**5-Acetylamino-6-formylamino-3-methyluracil**

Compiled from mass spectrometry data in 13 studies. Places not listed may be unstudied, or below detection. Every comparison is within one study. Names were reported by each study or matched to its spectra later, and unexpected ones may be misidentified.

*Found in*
  blood plasma (Homo sapiens)  9 studies
  urine (Homo sapiens)  3 studies
  blood serum (Homo sapiens)  1 study
  feces (Homo sapiens)  1 study
  feces (microbial community with Homo sapiens)  1 study

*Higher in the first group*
  blood plasma of adults aged 40-80 years from the SPIROMICS cohort | current smokers vs never smokers | 1.7x (n=57)

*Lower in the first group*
  blood plasma of healthy omnivorous adult women | 4-day vegetarian diet vs habitual omnivorous diet | 6.3x (n=35)
  urine of healthy omnivorous adult women | 4-day vegetarian diet vs habitual omnivorous diet | 60x (n=35)